## Arabidopsis thaliana Alpha-hydroxynitrile lyase (HNL)

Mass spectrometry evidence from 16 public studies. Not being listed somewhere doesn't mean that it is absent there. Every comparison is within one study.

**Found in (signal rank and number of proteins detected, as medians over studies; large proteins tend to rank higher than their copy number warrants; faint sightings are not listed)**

* seed — #2600 of 7800 (1 study)
* dry seed — #1600 of 2800 (1 study)
* root — #2200 of 4800 (5 studies, 1100 to 2600)
* seedling — #2400 of 5500 (4 studies, 2200 to 4200)
* whole plant — #2200 of 4300 (2 studies, 1700 to 2700)
* leaf epidermis (Arabidopsis thaliana with Fusarium graminearum) — #2400 of 3600 (1 study)

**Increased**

* gnat7 knockout vs wild type — rosette leaves of 7-week-old Arabidopsis thaliana Col-0 plants grown in short days — 1.6-fold (n=4)
* snap33-1 mutant vs wild type — 12-day-old Arabidopsis thaliana seedlings — 2.7-fold (n=3)
* carbon starvation vs control with carbon — Arabidopsis thaliana Col-0 plants — 1.7-fold (n=4)
* nitrogen starvation vs control with nitrogen — Arabidopsis thaliana Col-0 plants — 1.9-fold (n=4)
* carbon starvation vs control with carbon, in atg5 knockout — Arabidopsis thaliana plants — 2.2-fold (n=4)
* nitrogen starvation vs control with nitrogen, in atg5 knockout — Arabidopsis thaliana plants — 1.7-fold (n=4); this study has 4 more such comparisons

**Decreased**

* proUBQ10::sfGFP-MfnG (OMY-producing) vs wild type — roots of 14-day-old Arabidopsis thaliana seedlings grown on MS Gelzan plates — 2.1-fold (n=3)